**BCAL0123 Glycosyltransferase, Burkholderia cenocepacia**

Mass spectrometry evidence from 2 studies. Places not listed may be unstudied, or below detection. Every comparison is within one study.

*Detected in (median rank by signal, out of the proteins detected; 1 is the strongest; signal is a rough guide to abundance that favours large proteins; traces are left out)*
• cultured cells: #1400 of 2200 (2 studies, 1200 to 1500)

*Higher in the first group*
• Burkholderia cenocepacia K56-2 whole cells grown in LB | OGC deletion vs wild type | 1.8× (n=5)
• Burkholderia cenocepacia K56-2 whole cells grown in LB | pglL and OGC double deletion vs wild type | 1.6× (n=5)